## Epididymis secretory sperm binding protein Li 77p (HEL-S-77p) in Homo sapiens

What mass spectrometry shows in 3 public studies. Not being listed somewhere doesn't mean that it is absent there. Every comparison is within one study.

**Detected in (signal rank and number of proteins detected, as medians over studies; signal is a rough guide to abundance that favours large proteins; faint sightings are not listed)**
  craniopharyngioma [no. 1400 of 5300 (1 study)]
  coronary artery smooth muscle cells [no. 1200 of 4000 (1 study)]
  T2 cells [no. 2300 of 4700 (1 study)]